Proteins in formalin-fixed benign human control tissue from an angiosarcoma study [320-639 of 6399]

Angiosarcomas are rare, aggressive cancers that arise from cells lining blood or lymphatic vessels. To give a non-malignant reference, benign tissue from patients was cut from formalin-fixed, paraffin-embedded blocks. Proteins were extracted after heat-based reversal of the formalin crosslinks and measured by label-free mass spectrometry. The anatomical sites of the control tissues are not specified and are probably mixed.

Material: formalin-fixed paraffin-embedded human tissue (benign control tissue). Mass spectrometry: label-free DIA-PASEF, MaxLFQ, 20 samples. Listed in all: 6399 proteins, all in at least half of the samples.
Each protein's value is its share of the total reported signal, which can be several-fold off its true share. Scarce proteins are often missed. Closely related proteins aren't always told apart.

320. XRCC5 (X-ray repair cross-complementing protein 5) [0.054%]
321. HADHB (Trifunctional enzyme subunit beta, mitochondrial) [0.054%]
322. EPHX1 (Epoxide hydrolase 1) [0.054%]
323. IQGAP1 (Ras GTPase-activating-like protein IQGAP1) [0.054%]
324. NPM1 (Nucleophosmin) [0.053%]
325. CAV1 (Caveolin-1) [0.053%]
326. PSME1 (Proteasome activator complex subunit 1) [0.053%]
327. SET (Protein SET) [0.053%]
328. ARHGAP1 (Rho GTPase-activating protein 1) [0.052%]
329. PHB1 (Prohibitin 1) [0.052%]
330. HLA-DRB1 (HLA class II histocompatibility antigen, DRB1 beta chain) [0.052%]
331. MDH2 (Malate dehydrogenase, mitochondrial) [0.052%]
332. TNC (Tenascin) [0.052%]
333. C9 (Complement component C9) [0.052%]
334. IGHV3-7 (Immunoglobulin heavy variable 3-7) [0.052%]
335. RPL34 (Large ribosomal subunit protein eL34) [0.051%]
336. CANX (Calnexin) [0.051%]
337. YWHAG (14-3-3 protein gamma) [0.051%]
338. HNRNPM (Heterogeneous nuclear ribonucleoprotein M) [0.051%]
339. ITGB6 (Integrin beta-6) [0.051%, seen in 19 of 20]
340. RPL6 (Large ribosomal subunit protein eL6) [0.051%]
341. MYLK (Myosin light chain kinase, smooth muscle) [0.051%]
342. CD44 (CD44 antigen) [0.051%]
343. HRG (Histidine-rich glycoprotein) [0.05%]
344. RPL22 (Large ribosomal subunit protein eL22) [0.05%]
345. RPL38 (Large ribosomal subunit protein eL38) [0.05%, seen in 19 of 20]
346. TPM2 (Tropomyosin beta chain) [0.05%]
347. RPL35A (Large ribosomal subunit protein eL33) [0.049%, seen in 19 of 20]
348. SND1 (Staphylococcal nuclease domain-containing protein 1) [0.049%]
349. HSPD1 (60 kDa heat shock protein, mitochondrial) [0.049%]
350. PRKCSH (Glucosidase 2 subunit beta) [0.049%]
351. DDX24 (ATP-dependent RNA helicase DDX24) [0.049%, seen in 17 of 20]
352. DLST (Dihydrolipoyllysine-residue succinyltransferase component of 2-oxoglutarate dehydrogenase complex, mitochondrial) [0.049%]
353. COL4A1 (Collagen alpha-1(IV) chain) [0.049%]
354. IGKV2D-29 (Immunoglobulin kappa variable 2D-29) [0.049%]
355. RPL27A (Large ribosomal subunit protein uL15) [0.049%]
356. ADH5 (Alcohol dehydrogenase class-3) [0.048%]
357. RALB (Ras-related protein Ral-B) [0.048%]
358. SSBP1 (Single-stranded DNA-binding protein, mitochondrial) [0.048%]
359. PSAP (Prosaposin) [0.048%, seen in 19 of 20]
360. LMNB2 (Lamin-B2) [0.048%]
361. TUBA1A (Tubulin alpha-1A chain) [0.048%]
362. CP (Ceruloplasmin) [0.047%]
363. RAB2A (Ras-related protein Rab-2A) [0.047%]
364. RPSA (Small ribosomal subunit protein uS2) [0.047%]
365. RPL15 (Large ribosomal subunit protein eL15) [0.047%]
366. RPL9 (Large ribosomal subunit protein uL6) [0.047%]
367. SPTBN1 (Spectrin beta chain, non-erythrocytic 1) [0.047%]
368. RPL31 (Large ribosomal subunit protein eL31) [0.047%, seen in 19 of 20]
369. FHL1 (Four and a half LIM domains protein 1) [0.047%]
370. EZR (Ezrin) [0.047%]
371. GSTO1 (Glutathione S-transferase omega-1) [0.047%]
372. S100A9 (Protein S100-A9) [0.047%]
373. RPS26 (Small ribosomal subunit protein eS26) [0.046%, seen in 19 of 20]
374. KCTD12 (BTB/POZ domain-containing protein KCTD12) [0.046%]
375. APOB (Apolipoprotein B-100) [0.046%]
376. CCT8 (T-complex protein 1 subunit theta) [0.046%]
377. RAB1A (Ras-related protein Rab-1A) [0.046%]
378. COL18A1 (Collagen alpha-1(XVIII) chain) [0.046%]
379. PGD (6-phosphogluconate dehydrogenase, decarboxylating) [0.046%]
380. TCP1 (T-complex protein 1 subunit alpha) [0.046%]
381. SFPQ (Splicing factor, proline- and glutamine-rich) [0.046%]
382. IGHV4-34 (Immunoglobulin heavy variable 4-34) [0.046%]
383. ALDH1A1 (Aldehyde dehydrogenase 1A1) [0.046%]
384. SRSF1 (Serine/arginine-rich splicing factor 1) [0.045%]
385. RPL10 (Large ribosomal subunit protein uL16) [0.045%]
386. APOA4 (Apolipoprotein A-IV) [0.045%]
387. SAMHD1 (Deoxynucleoside triphosphate triphosphohydrolase SAMHD1) [0.045%]
388. CALR (Calreticulin) [0.045%]
389. CAPN2 (Calpain-2 catalytic subunit) [0.044%]
390. CTHRC1 (Collagen triple helix repeat-containing protein 1) [0.044%, seen in 19 of 20]
391. APEX1 (DNA repair nuclease/redox regulator APEX1) [0.044%]
392. ELANE (Neutrophil elastase) [0.044%]
393. PLS3 (Plastin-3) [0.044%]
394. RPL11 (Large ribosomal subunit protein uL5) [0.044%]
395. APMAP (Adipocyte plasma membrane-associated protein) [0.044%]
396. PTGIS (Prostacyclin synthase) [0.044%]
397. HLA-A (HLA class I histocompatibility antigen, A alpha chain) [0.044%]
398. ITIH4 (Inter-alpha-trypsin inhibitor heavy chain H4) [0.044%]
399. PARK7 (Parkinson disease protein 7) [0.044%]
400. ITIH1 (Inter-alpha-trypsin inhibitor heavy chain H1) [0.043%]
401. ITGB1 (Integrin beta-1) [0.043%]
402. HLA-B (HLA class I histocompatibility antigen, B alpha chain) [0.043%]
403. ATP5PB (ATP synthase peripheral stalk subunit b, mitochondrial) [0.043%]
404. PLG (Plasminogen) [0.043%]
405. ILF3 (Interleukin enhancer-binding factor 3) [0.043%]
406. CBR1 (Carbonyl reductase [NADPH] 1) [0.042%]
407. PCBP1 (Poly(rC)-binding protein 1) [0.042%]
408. CD59 (CD59 glycoprotein) [0.042%]
409. CCT3 (T-complex protein 1 subunit gamma) [0.042%]
410. SUB1 (Activated RNA polymerase II transcriptional coactivator p15) [0.042%, seen in 19 of 20]
411. APOA2 (Apolipoprotein A-II) [0.042%]
412. IGKV4-1 (Immunoglobulin kappa variable 4-1) [0.042%]
413. PA2G4 (Proliferation-associated protein 2G4) [0.042%]
414. LMNB1 (Lamin-B1) [0.042%]
415. CS (Citrate synthase, mitochondrial) [0.042%]
416. TALDO1 (Transaldolase) [0.042%]
417. RAD23B (UV excision repair protein RAD23 homolog B) [0.042%]
418. CKB (Creatine kinase B-type) [0.041%]
419. RAB6A (Ras-related protein Rab-6A) [0.041%]
420. SSR1 (Translocon-associated protein subunit alpha) [0.041%]
421. RPS8 (Small ribosomal subunit protein eS8) [0.041%]
422. SPTAN1 (Spectrin alpha chain, non-erythrocytic 1) [0.041%]
423. MVP (Major vault protein) [0.041%]
424. PSMA6 (Proteasome subunit alpha type-6) [0.041%]
425. PCOLCE (Procollagen C-endopeptidase enhancer 1) [0.041%]
426. MGST2 (Microsomal glutathione S-transferase 2) [0.041%]
427. IGHG4 (Immunoglobulin heavy constant gamma 4) [0.041%, seen in 19 of 20]
428. IGHV3-74 (Immunoglobulin heavy variable 3-74) [0.041%]
429. RPN1 (Dolichyl-diphosphooligosaccharide--protein glycosyltransferase subunit 1) [0.041%]
430. SYNCRIP (Heterogeneous nuclear ribonucleoprotein Q) [0.04%]
431. SERPINB6 (Serpin B6) [0.04%]
432. RPLP0 (Large ribosomal subunit protein uL10) [0.04%]
433. VDAC2 (Non-selective voltage-gated ion channel VDAC2) [0.04%]
434. PDLIM7 (PDZ and LIM domain protein 7) [0.04%]
435. PFKL (ATP-dependent 6-phosphofructokinase, liver type) [0.04%]
436. SERPINF1 (Pigment epithelium-derived factor) [0.04%]
437. TTR (Transthyretin) [0.04%]
438. ESD (S-formylglutathione hydrolase) [0.04%]
439. TXNDC5 (Thioredoxin domain-containing protein 5) [0.04%]
440. FSCN1 (Fascin) [0.04%]
441. RPL7A (Large ribosomal subunit protein eL8) [0.04%]
442. STIP1 (Stress-induced-phosphoprotein 1) [0.039%]
443. HK1 (Hexokinase-1) [0.039%]
444. TPM3 (Tropomyosin alpha-3 chain) [0.039%]
445. HNRNPH1 (Heterogeneous nuclear ribonucleoprotein H) [0.039%]
446. SOD2 (Superoxide dismutase [Mn], mitochondrial) [0.039%]
447. SNRPD3 (Small nuclear ribonucleoprotein Sm D3) [0.039%]
448. AHSG (Alpha-2-HS-glycoprotein) [0.039%]
449. PGAM1 (Phosphoglycerate mutase 1) [0.039%]
450. RBBP7 (Histone-binding protein RBBP7) [0.039%]
451. ARL8B (ADP-ribosylation factor-like protein 8B) [0.039%]
452. FAU (Ubiquitin-like FUBI-ribosomal protein eS30 fusion protein) [0.039%]
453. BLVRA (Biliverdin reductase A) [0.038%]
454. STT3A (Dolichyl-diphosphooligosaccharide--protein glycosyltransferase subunit STT3A) [0.038%]
455. EMILIN1 (EMILIN-1) [0.038%]
456. IGHV3-72 (Immunoglobulin heavy variable 3-72) [0.038%, seen in 19 of 20]
457. COPA (Coatomer subunit alpha) [0.038%]
458. RPL24 (Large ribosomal subunit protein eL24) [0.038%, seen in 19 of 20]
459. HSPA9 (Stress-70 protein, mitochondrial) [0.038%]
460. PRDX3 (Thioredoxin-dependent peroxide reductase, mitochondrial) [0.038%]
461. PSMA1 (Proteasome subunit alpha type-1) [0.038%]
462. A1BG (Alpha-1B-glycoprotein) [0.037%]
463. RPL23A (Large ribosomal subunit protein uL23) [0.037%]
464. CKAP4 (Cytoskeleton-associated protein 4) [0.037%]
465. CTTN (Src substrate cortactin) [0.037%]
466. RAB8B (Ras-related protein Rab-8B) [0.037%]
467. VWF (von Willebrand factor) [0.037%]
468. RPS20 (Small ribosomal subunit protein uS10) [0.037%]
469. RRAS (Ras-related protein R-Ras) [0.037%]
470. DDX17 (Probable ATP-dependent RNA helicase DDX17) [0.037%]
471. GOT2 (Aspartate aminotransferase, mitochondrial) [0.036%]
472. NONO (Non-POU domain-containing octamer-binding protein) [0.036%]
473. ANPEP (Aminopeptidase N) [0.036%]
474. AK1 (Adenylate kinase isoenzyme 1) [0.036%]
475. CNDP2 (Cytosolic non-specific dipeptidase) [0.036%]
476. TMEM43 (Transmembrane protein 43) [0.036%]
477. MYADM (Myeloid-associated differentiation marker) [0.036%]
478. PPL (Periplakin) [0.036%, seen in 18 of 20]
479. FBLL1 (RNA 2'-O-methyltransferase FBLL1) [0.036%, seen in 19 of 20]
480. HADHA (Trifunctional enzyme subunit alpha, mitochondrial) [0.036%]
481. LAMC1 (Laminin subunit gamma-1) [0.036%]
482. TGM2 (Protein-glutamine gamma-glutamyltransferase 2) [0.036%]
483. EFEMP1 (EGF-containing fibulin-like extracellular matrix protein 1) [0.036%]
484. KRT18 (Keratin, type I cytoskeletal 18) [0.036%]
485. H1-10 (Histone H1.10) [0.036%]
486. ACO2 (Aconitate hydratase, mitochondrial) [0.036%]
487. CFH (Complement factor H) [0.035%]
488. OLFML3 (Olfactomedin-like protein 3) [0.035%]
489. TMED9 (Transmembrane emp24 domain-containing protein 9) [0.035%]
490. COL12A1 (Collagen alpha-1(XII) chain) [0.035%]
491. MPO (Myeloperoxidase) [0.035%]
492. KRT8 (Keratin, type II cytoskeletal 8) [0.035%]
493. STRN4 (Striatin-4) [0.035%, seen in 19 of 20]
494. CORO1C (Coronin-1C) [0.035%]
495. KRT19 (Keratin, type I cytoskeletal 19) [0.035%, seen in 19 of 20]
496. SERPIND1 (Heparin cofactor 2) [0.035%]
497. PCYOX1 (Prenylcysteine oxidase 1) [0.035%]
498. VPS35 (Vacuolar protein sorting-associated protein 35) [0.035%]
499. PGRMC2 (Membrane-associated progesterone receptor component 2) [0.035%]
500. DNAAF10 (Dynein axonemal assembly factor 10) [0.035%, seen in 18 of 20]
501. UQCRC1 (Cytochrome b-c1 complex subunit 1, mitochondrial) [0.035%]
502. RPS6 (Small ribosomal subunit protein eS6) [0.035%]
503. SPTA1 (Spectrin alpha chain, erythrocytic 1) [0.034%]
504. PPP1CA (Serine/threonine-protein phosphatase PP1-alpha catalytic subunit) [0.034%]
505. EIF5A (Eukaryotic translation initiation factor 5A-1) [0.034%]
506. OGDH (2-oxoglutarate dehydrogenase complex component E1) [0.034%]
507. FKBP9 (Peptidyl-prolyl cis-trans isomerase FKBP9) [0.034%, seen in 19 of 20]
508. GIMAP4 (GTPase IMAP family member 4) [0.034%]
509. CDC5L (Cell division cycle 5-like protein) [0.034%, seen in 19 of 20]
510. ZYX (Zyxin) [0.034%]
511. CPNE3 (Copine-3) [0.034%]
512. PABPC1 (Polyadenylate-binding protein 1) [0.034%]
513. NAGK (N-acetyl-D-glucosamine kinase) [0.034%]
514. C1QB (Complement C1q subcomponent subunit B) [0.034%]
515. RPS23 (Small ribosomal subunit protein uS12) [0.034%, seen in 19 of 20]
516. SEPTIN11 (Septin-11) [0.034%]
517. DYNC1H1 (Cytoplasmic dynein 1 heavy chain 1) [0.034%]
518. SERPINB1 (Leukocyte elastase inhibitor) [0.034%]
519. CORO1B (Coronin-1B) [0.033%]
520. CALU (Calumenin) [0.033%]
521. TXNL1 (Thioredoxin-like protein 1) [0.033%]
522. MFAP5 (Microfibrillar-associated protein 5) [0.033%]
523. SEPTIN7 (Septin-7) [0.033%]
524. CTSZ (Cathepsin Z) [0.033%, seen in 19 of 20]
525. PSMC3 (26S proteasome regulatory subunit 6A) [0.033%]
526. CCT4 (T-complex protein 1 subunit delta) [0.033%]
527. KRT2 (Keratin, type II cytoskeletal 2 epidermal) [0.033%]
528. OTUB1 (Ubiquitin thioesterase OTUB1) [0.033%]
529. RRBP1 (Ribosome-binding protein 1) [0.033%]
530. RECQL (ATP-dependent DNA helicase Q1) [0.033%]
531. SSR4 (Translocon-associated protein subunit delta) [0.033%]
532. TUBB2A (Tubulin beta-2A chain) [0.032%]
533. SEC11A (Signal peptidase complex catalytic subunit SEC11A) [0.032%]
534. GNB1 (Guanine nucleotide-binding protein G(I)/G(S)/G(T) subunit beta-1) [0.032%]
535. RABL3 (Rab-like protein 3) [0.032%, seen in 19 of 20]
536. SFXN3 (Sideroflexin-3) [0.032%]
537. ANXA7 (Annexin A7) [0.032%]
538. ACTBL2 (Beta-actin-like protein 2) [0.032%]
539. C1QA (Complement C1q subcomponent subunit A) [0.032%]
540. CA3 (Carbonic anhydrase 3) [0.032%]
541. SRSF7 (Serine/arginine-rich splicing factor 7) [0.032%, seen in 19 of 20]
542. RPS10 (Small ribosomal subunit protein eS10) [0.032%]
543. AKR1B1 (Aldo-keto reductase family 1 member B1) [0.032%]
544. CAPG (Macrophage-capping protein) [0.032%]
545. PHGDH (D-3-phosphoglycerate dehydrogenase) [0.032%]
546. KRT7 (Keratin, type II cytoskeletal 7) [0.031%, seen in 17 of 20]
547. HDGF (Hepatoma-derived growth factor) [0.031%]
548. RPL19 (Large ribosomal subunit protein eL19) [0.031%]
549. LAMB2 (Laminin subunit beta-2) [0.031%]
550. F2 (Prothrombin) [0.031%]
551. RALY (RNA-binding protein Raly) [0.031%]
552. IDH1 (Isocitrate dehydrogenase [NADP] cytoplasmic) [0.031%]
553. LAP3 (Cytosol aminopeptidase) [0.031%]
554. ACTR1A (Alpha-centractin) [0.031%]
555. MAP4 (Microtubule-associated protein 4) [0.031%]
556. ANP32A (Acidic leucine-rich nuclear phosphoprotein 32 family member A) [0.031%]
557. PRKACA (cAMP-dependent protein kinase catalytic subunit alpha) [0.031%]
558. ANXA11 (Annexin A11) [0.031%]
559. SEPTIN9 (Septin-9) [0.031%]
560. COL4A2 (Collagen alpha-2(IV) chain) [0.031%]
561. PAFAH1B2 (Platelet-activating factor acetylhydrolase IB subunit alpha2) [0.03%]
562. FUS (RNA-binding protein FUS) [0.03%]
563. EIF2S3 (Eukaryotic translation initiation factor 2 subunit 3) [0.03%]
564. ANXA3 (Annexin A3) [0.03%]
565. SPTB (Spectrin beta chain, erythrocytic) [0.03%]
566. PSMB6 (Proteasome subunit beta type-6) [0.03%, seen in 19 of 20]
567. PSMB1 (Proteasome subunit beta type-1) [0.03%]
568. NUCKS1 (Nuclear ubiquitous casein and cyclin-dependent kinase substrate 1) [0.03%, seen in 19 of 20]
569. PPP2R1A (Serine/threonine-protein phosphatase 2A 65 kDa regulatory subunit A alpha isoform) [0.03%]
570. SCARB2 (Lysosome membrane protein 2) [0.03%]
571. CTSB (Cathepsin B) [0.03%]
572. FABP3 (Fatty acid-binding protein, heart) [0.03%]
573. CNN3 (Calponin-3) [0.03%]
574. PCBP2 (Poly(rC)-binding protein 2) [0.03%]
575. GSR (Glutathione reductase, mitochondrial) [0.03%]
576. PGRMC1 (Membrane-associated progesterone receptor component 1) [0.03%]
577. SNRPD2 (Small nuclear ribonucleoprotein Sm D2) [0.03%, seen in 19 of 20]
578. CCT2 (T-complex protein 1 subunit beta) [0.03%]
579. FLNB (Filamin-B) [0.03%]
580. ALDH9A1 (4-trimethylaminobutyraldehyde dehydrogenase) [0.03%]
581. PARVA (Alpha-parvin) [0.029%]
582. HNRNPA0 (Heterogeneous nuclear ribonucleoprotein A0) [0.029%]
583. CFD (Complement factor D) [0.029%]
584. CCT6A (T-complex protein 1 subunit zeta) [0.029%]
585. AKR1D1 (Aldo-keto reductase family 1 member D1) [0.029%, seen in 15 of 20]
586. ATP5MF (ATP synthase F(0) complex subunit f, mitochondrial) [0.029%]
587. PSMA7 (Proteasome subunit alpha type-7) [0.029%]
588. AK2 (Adenylate kinase 2, mitochondrial) [0.029%]
589. RPL36 (Large ribosomal subunit protein eL36) [0.029%]
590. TSPO (Translocator protein) [0.029%, seen in 19 of 20]
591. COX4I1 (Cytochrome c oxidase subunit 4 isoform 1, mitochondrial) [0.029%]
592. HNRNPUL2 (Heterogeneous nuclear ribonucleoprotein U-like protein 2) [0.029%]
593. COPB2 (Coatomer subunit beta') [0.029%]
594. SEPTIN2 (Septin-2) [0.029%]
595. UBA1 (Ubiquitin-like modifier-activating enzyme 1) [0.029%]
596. MAPK1 (Mitogen-activated protein kinase 1) [0.029%]
597. CIRBP (Cold-inducible RNA-binding protein) [0.029%]
598. PALLD (Palladin) [0.029%]
599. SUMO2 (Small ubiquitin-related modifier 2) [0.029%, seen in 19 of 20]
600. VDAC1 (Non-selective voltage-gated ion channel VDAC1) [0.029%]
601. LRRC59 (Leucine-rich repeat-containing protein 59) [0.029%]
602. HSPA2 (Heat shock-related 70 kDa protein 2) [0.029%]
603. DHX9 (ATP-dependent RNA helicase A) [0.029%]
604. RPS5 (Small ribosomal subunit protein uS7) [0.029%]
605. RSU1 (Ras suppressor protein 1) [0.029%]
606. HBG2 (Hemoglobin subunit gamma-2) [0.029%]
607. GNA11 (Guanine nucleotide-binding protein subunit alpha-11) [0.029%]
608. MNDA (Myeloid cell nuclear differentiation antigen) [0.029%]
609. SSB (Lupus La protein) [0.029%]
610. CAPZA2 (F-actin-capping protein subunit alpha-2) [0.029%]
611. ACADVL (Very long-chain specific acyl-CoA dehydrogenase, mitochondrial) [0.029%]
612. RPS27 (Small ribosomal subunit protein eS27) [0.028%]
613. PRKDC (DNA-dependent protein kinase catalytic subunit) [0.028%]
614. SNRPE (Small nuclear ribonucleoprotein E) [0.028%]
615. RPL32 (Large ribosomal subunit protein eL32) [0.028%]
616. CAND1 (Cullin-associated NEDD8-dissociated protein 1) [0.028%]
617. PDHA1 (Pyruvate dehydrogenase E1 component subunit alpha, somatic form, mitochondrial) [0.028%]
618. RPL14 (Large ribosomal subunit protein eL14) [0.028%]
619. ATP5PO (ATP synthase peripheral stalk subunit OSCP, mitochondrial) [0.028%]
620. G6PD (Glucose-6-phosphate 1-dehydrogenase) [0.028%]
621. PSMB4 (Proteasome subunit beta type-4) [0.028%]
622. COPB1 (Coatomer subunit beta) [0.028%]
623. TMEM109 (Voltage-gated monoatomic cation channel TMEM109) [0.028%, seen in 19 of 20]
624. CDC37 (Hsp90 co-chaperone Cdc37) [0.028%]
625. RPL28 (Large ribosomal subunit protein eL28) [0.028%, seen in 19 of 20]
626. LRP1 (Prolow-density lipoprotein receptor-related protein 1) [0.027%]
627. CCT5 (T-complex protein 1 subunit epsilon) [0.027%]
628. SH3BGRL (Adapter SH3BGRL) [0.027%]
629. RPS17 (Small ribosomal subunit protein eS17) [0.027%]
630. YWHAQ (14-3-3 protein theta) [0.027%]
631. ATP2A2 (Sarcoplasmic/endoplasmic reticulum calcium ATPase 2) [0.027%]
632. CAPNS1 (Calpain small subunit 1) [0.027%]
633. MYOF (Myoferlin) [0.027%]
634. CCT7 (T-complex protein 1 subunit eta) [0.027%]
635. POTEJ (POTE ankyrin domain family member J) [0.027%]
636. MAOB (Amine oxidase [flavin-containing] B) [0.027%]
637. FKBP10 (Peptidyl-prolyl cis-trans isomerase FKBP10) [0.027%]
638. RAB14 (Ras-related protein Rab-14) [0.027%]
639. DARS1 (Aspartate--tRNA ligase, cytoplasmic) [0.027%]